## Ndufa6 (NADH dehydrogenase [ubiquinone] 1 alpha subcomplex subunit 6), Mus musculus (entries 1 to 225 of 451)

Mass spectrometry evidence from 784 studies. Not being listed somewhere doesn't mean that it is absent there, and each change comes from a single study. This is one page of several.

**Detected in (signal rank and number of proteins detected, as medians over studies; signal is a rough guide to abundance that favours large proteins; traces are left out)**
left atrium	#190 of 5300 (2 studies, 180 to 200)
adipose tissue	#220 of 6500 (1 study)
right atrium	#220 of 5500 (2 studies, 200 to 230)
right ventricle	#210 of 4800 (4 studies, 150 to 280)
left ventricle	#210 of 4700 (6 studies, 160 to 310)
gastric epithelial cells	#210 of 4400 (1 study)
heart infarct border zone	#180 of 2900 (1 study)
cardiomyocytes	#140 of 1600 (4 studies, 68 to 200)
heart	#200 of 3300 (39 studies, middle half 150 to 280)
heart left ventricle	#190 of 2500 (8 studies, middle half 190 to 520)
skeletal muscle fibers	#150 of 1500 (3 studies, 130 to 170)
kidney tubules	#320 of 6100 (2 studies, 240 to 400)
brown adipose tissue	#270 of 3800 (12 studies, middle half 220 to 410)
Purkinje cells	#230 of 2600 (1 study)
muscle-tendon junction	#260 of 3400 (1 study)
soleus muscle	#240 of 2700 (9 studies, middle half 140 to 310)
extensor digitorum longus muscle	#260 of 3400 (2 studies, 250 to 280)
primary neurons	#490 of 9200 (1 study)
muscle	#360 of 3500 (3 studies, 260 to 520)
large intestine	#530 of 7300 (1 study)
skeletal muscle	#360 of 3200 (17 studies, middle half 300 to 650)
brainstem	#470 of 5000 (2 studies, 400 to 540)
triceps brachii muscle	#300 of 2000 (1 study)
diaphragm	#530 of 6100 (1 study)
stomach	#600 of 7700 (3 studies, 360 to 1300)
striatum	#470 of 4600 (10 studies, middle half 420 to 740)
motor cortex	#320 of 2100 (1 study)
gastrocnemius muscle	#400 of 3100 (6 studies, 200 to 550)
corpus callosum	#520 of 5100 (2 studies, 420 to 610)
kidney	#510 of 4600 (29 studies, middle half 390 to 760)
liver-recruited macrophages	#520 of 4600 (1 study)
small intestine	#560 of 5200 (3 studies, 500 to 1200)
frontal cortex	#510 of 4200 (3 studies, 200 to 750)
quadriceps muscle	#440 of 3100 (3 studies, 220 to 650)
olfactory bulb	#490 of 3600 (3 studies, 280 to 1000)
circle of Willis	#520 of 4000 (1 study)
brain endothelial cells	#540 of 4300 (5 studies, 410 to 990)
intestinal epithelial cells	#700 of 7300 (1 study)
small intestine epithelium	#550 of 4200 (2 studies, 540 to 550)
gonadal adipose tissue	#690 of 6400 (1 study)
spinal cord	#500 of 3300 (6 studies, 450 to 770)
hypothalamus	#640 of 5100 (8 studies, middle half 510 to 1700)
tibialis anterior muscle	#400 of 1900 (4 studies, 170 to 1000)
cerebellum	#540 of 3400 (13 studies, middle half 500 to 770)
proximal colon	#730 of 5900 (1 study)
glomerulus	#620 of 4200 (5 studies, 470 to 1900)
distal colon	#750 of 6000 (1 study)
cortex	#570 of 3400 (4 studies, 490 to 600)
brain	#700 of 5000 (43 studies, middle half 590 to 1200)
intestinal crypts	#640 of 4100 (1 study)
hippocampus	#670 of 4100 (48 studies, middle half 460 to 870)
cultured hippocampal neurons	#700 of 4400 (1 study)
mixed forebrain culture	#610 of 3300 (1 study)
ventral tegmental area	#610 of 3200 (1 study)
epididymal white adipose tissue	#750 of 4800 (5 studies, 420 to 2200)
astrocytes	#920 of 6800 (2 studies, 380 to 1500)
intestinal juice	#210 of 360 (1 study)
splenic red pulp macrophages	#900 of 6400 (1 study)
flexor digitorum brevis muscle	#470 of 1700 (1 study)
marginal zone B cells	#810 of 4900 (1 study)
splenic marginal zone B cells	#810 of 4900 (1 study)
hematopoietic progenitor cells	#950 of 6600 (1 study)
hippocampal CA pyramidal cell layer	#730 of 3800 (1 study)
BV-2 cells	#950 of 6100 (4 studies, 730 to 3300)
cone photoreceptors	#410 of 1100 (1 study)
cultured microglia	#1000 of 7000 (1 study)
bone marrow	#970 of 6200 (3 studies, 880 to 1800)
fetal liver HSPCs	#750 of 3800 (1 study)
cortical cultures (Mus musculus with Human alphaherpesvirus 1)	#790 of 4100 (1 study)
medial prefrontal cortex	#610 of 2400 (1 study)
sperm	#830 of 4200 (3 studies, 810 to 1500)
hepatocytes	#800 of 3900 (5 studies, 210 to 2400)
subcutaneous adipose tissue	#1000 of 6200 (2 studies, 790 to 1200)
C2C12 myotubes	#780 of 3700 (4 studies, 420 to 1800)
cerebral cortex	#860 of 4400 (16 studies, middle half 600 to 1000)
colon enterocytes	#500 of 1500 (1 study)
cortical cultures	#840 of 4200 (1 study)
bone marrow inflammatory monocytes	#1100 of 6700 (1 study)
Hepa 1-6 cells	#1100 of 6100 (2 studies, 960 to 1100)
colon (Mus musculus with Citrobacter rodentium)	#930 of 4700 (1 study)
rectus femoris muscle	#720 of 2700 (1 study)
thymus	#1300 of 7800 (3 studies, 1200 to 1600)
J774A.1 cells	#1100 of 5900 (1 study)
orthotopic ovarian tumor	#440 of 930 (1 study)
pancreatic cancer organoids	#1000 of 5100 (1 study)
peritoneal macrophages	#1200 of 6800 (1 study)
EpH4 cells	#620 of 1800 (1 study)
kidney glomerulus	#1400 of 8800 (1 study)
back skin dermis	#650 of 1900 (1 study)
cecum	#980 of 4200 (1 study)
liver	#1000 of 4800 (89 studies, middle half 830 to 1400)
pancreas	#1300 of 7000 (3 studies, 650 to 1400)
alveolar macrophages	#970 of 4000 (1 study)
ileum	#930 of 3600 (2 studies, 790 to 1100)
ovary	#1300 of 6900 (2 studies, 930 to 1700)
osteoclasts	#930 of 3400 (1 study)
oocytes	#840 of 2800 (4 studies, 630 to 1800)
subcutaneous white adipose tissue	#1200 of 6100 (3 studies, 650 to 1700)
dorsal root ganglion	#1400 of 7900 (3 studies, 810 to 2800)
aortic root	#810 of 2400 (1 study)
colon absorptive progenitor cells	#670 of 1600 (1 study)
prostate	#920 of 3100 (2 studies, 680 to 1200)
dentate gyrus granule cell layer	#1000 of 3700 (1 study)
visceral adipose tissue	#1300 of 6300 (2 studies, 870 to 1800)
retina	#940 of 3100 (15 studies, middle half 650 to 1200)
pluripotent stem cells	#1400 of 7000 (1 study)
aorta	#1000 of 3600 (5 studies, 870 to 2200)
immortalized bone marrow-derived macrophages	#1100 of 4400 (5 studies, 1100 to 2300)
microglia	#1300 of 6000 (9 studies, middle half 1300 to 2200)
GT1-7 cells	#1100 of 3700 (1 study)
colon crypt stem cells	#700 of 1600 (1 study)
prefrontal cortex	#1300 of 5600 (4 studies, 520 to 2100)
kidney (Mus musculus with Mouse kidney parvovirus)	#810 of 2100 (1 study)
thalamus	#1300 of 5200 (2 studies, 730 to 1800)
ear dermis	#790 of 2000 (1 study)
back skin	#1100 of 3600 (1 study)
pancreatic islets	#1400 of 5900 (5 studies, 710 to 1600)
cortical neurons	#1300 of 5100 (8 studies, middle half 1000 to 1800)
colon	#1100 of 3400 (11 studies, middle half 920 to 1100)
nucleus accumbens	#730 of 1500 (3 studies, 620 to 760)
Hoxb8-derived macrophages	#1300 of 5100 (2 studies, 870 to 1800)
CT26 cells	#860 of 2100 (1 study)
submandibular gland	#1200 of 3900 (1 study)
blood progenitor cells	#1700 of 8300 (1 study)
Paneth cells (Mus musculus with Salmonella enterica)	#1300 of 4600 (1 study)
Y1 cells	#1100 of 3400 (1 study)
medial forebrain bundle	#740 of 1500 (1 study)
intestinal organoids	#1300 of 4600 (3 studies, 1000 to 1900)
caudate putamen	#740 of 1500 (1 study)
Paneth cells	#1300 of 4600 (1 study)
lung	#1500 of 6000 (14 studies, middle half 1100 to 2000)
neural stem cells	#1200 of 4000 (3 studies, 980 to 2300)
thoracic aorta	#1700 of 7900 (1 study)
small cell lung cancer cells	#1500 of 5700 (1 study)
blood myeloid cells	#1600 of 6000 (1 study)
mini-oocytes	#1600 of 6000 (1 study)
cardiac outflow tract	#1600 of 6200 (1 study)
primary myoblasts	#1400 of 5000 (2 studies, 1100 to 1800)
CD4+ T cells	#1700 of 7100 (7 studies, 980 to 2800)
colon secretory progenitor cells	#680 of 1100 (1 study)
neural retina	#1600 of 6200 (2 studies, 1300 to 1900)
CD8+ T cells	#1700 of 6600 (13 studies, middle half 1400 to 2300)
cochlea	#730 of 1300 (1 study)
spinal cord macrophages	#1900 of 8400 (1 study)
ventral mesencephalon	#790 of 1500 (1 study)
cortico-hippocampal neurons	#1300 of 3800 (1 study)
tendon	#1100 of 3000 (2 studies, 690 to 1600)
bone marrow-derived dendritic cells	#1000 of 2600 (1 study)
kidney medullary cells	#1300 of 4200 (1 study)
lung adenocarcinoma cells	#1600 of 5500 (1 study)
iKras PDAC cells	#1500 of 5100 (1 study)
superior mesenteric artery	#1100 of 2400 (1 study)
bone marrow pro/pre-B cells	#1400 of 4200 (1 study)
intestine	#1700 of 6000 (4 studies, 1100 to 2000)
embryonic cerebral cortex	#1700 of 6200 (2 studies, 1400 to 2000)
primary hepatocytes	#1500 of 4900 (2 studies, 670 to 2400)
kidney cortex	#900 of 1700 (2 studies, 630 to 1200)
calvarial osteoblasts	#1500 of 4800 (1 study)
colon epithelium (Mus musculus with Citrobacter rodentium)	#1800 of 6300 (1 study)
somites	#2000 of 7500 (1 study)
sublingual gland	#1400 of 3900 (1 study)
hippocampal neurons	#1900 of 7300 (2 studies, 590 to 3300)
lymph node fibroblastic reticular cells	#1200 of 2800 (1 study)
bone marrow-derived dendritic cells (Mus musculus with Murine coronavirus)	#1200 of 2600 (1 study)
MIN6 cells	#1700 of 5600 (2 studies, 1700 to 1800)
dentate gyrus	#1400 of 3800 (2 studies)
pulmonary artery smooth muscle cells	#1100 of 2200 (1 study)
peritoneal exudate cells	#1600 of 4700 (1 study)
spleen B cells	#1800 of 5900 (2 studies, 1700 to 1900)
γδT17 cells	#1900 of 6100 (1 study)
round spermatids	#1900 of 6100 (2 studies, 1500 to 2200)
skin	#1200 of 2700 (3 studies, 1100 to 1900)
neuroblastoma tumor	#2200 of 8200 (2 studies, 2100 to 2200)
colon epithelial cells	#1600 of 4700 (5 studies, 470 to 2600)
preosteoclasts	#1800 of 5600 (1 study)
B cells	#1900 of 6000 (1 study)
colonic mucus	#950 of 1500 (1 study)
RAW264.7 cells	#1800 of 5300 (3 studies, 1300 to 2200)
alveolar type 2 cells	#1500 of 3700 (1 study)
testis	#1800 of 5200 (9 studies, middle half 1700 to 2800)
AML12 cells	#1600 of 4100 (3 studies, 1000 to 2900)
MII oocytes	#1800 of 5200 (2 studies, 1300 to 2300)
posterior presomitic mesoderm	#2200 of 7400 (1 study)
head	#1900 of 5800 (1 study)
sciatic nerve	#2100 of 6700 (4 studies, 1500 to 2800)
late 1-cell embryo	#1800 of 5200 (2 studies, 1300 to 2400)
activated splenocytes	#1800 of 5000 (1 study)
late 2-cell embryo	#1900 of 5200 (2 studies, 1300 to 2400)
macrophages	#1900 of 5500 (2 studies, 990 to 2800)
tenocytes	#2000 of 6200 (1 study)
anterior presomitic mesoderm	#2300 of 7500 (1 study)
embryonic fibroblasts	#2100 of 6400 (20 studies, middle half 1700 to 2300)
embryo	#1900 of 5400 (2 studies, 1800 to 2100)
spleen	#2200 of 7000 (10 studies, middle half 1500 to 2600)
peritoneal mast cells	#1800 of 4700 (1 study)
3T3-L1 adipocytes	#1400 of 3000 (1 study)
LM3 cells	#2000 of 5800 (1 study)
Neuro-2a cells	#1900 of 5200 (4 studies, 1300 to 2200)
oocytes and preimplantation embryos	#1400 of 2600 (1 study)
cardiac endothelial cells	#1200 of 2100 (1 study)
MutuDC cells	#2200 of 6400 (1 study)
calvaria	#1800 of 4600 (1 study)
cortical astrocytes	#2200 of 6500 (1 study)
reticulocytes	#1400 of 2700 (1 study)
spermatogonia	#2100 of 5900 (2 studies, 2000 to 2200)
pelvis	#2200 of 6100 (1 study)
naive CD4+ T cells	#1500 of 3100 (1 study)
C2C12 cells	#2200 of 6100 (2 studies, 1400 to 2900)
forebrain	#1900 of 4700 (2 studies, 900 to 2900)
embryo head	#2400 of 7400 (1 study)
spinal cord neural stem cells	#2100 of 5400 (1 study)
jejunum	#2100 of 5400 (3 studies, 990 to 2100)
pancreatic epithelial cells	#2100 of 5400 (1 study)
spinal cord stem cell cultures	#2000 of 4900 (1 study)
forearm bone	#2300 of 6400 (1 study)
embryonic stem cells	#2100 of 5100 (22 studies, middle half 1600 to 2500)
BMA3.1A7 cells	#2200 of 5500 (1 study)
cortical GFP-negative cells	#1800 of 3900 (2 studies, 1700 to 1900)
spleen T cells	#1700 of 3300 (1 study)
mesangial cells	#1700 of 3500 (1 study)
N9 microglia	#2300 of 6300 (1 study)
forepaw	#1700 of 3500 (1 study)
hippocampal graft (Homo sapiens with Mus musculus)	#2600 of 7600 (1 study)
femur	#2300 of 6200 (1 study)
full-grown oocytes	#1700 of 3400 (1 study)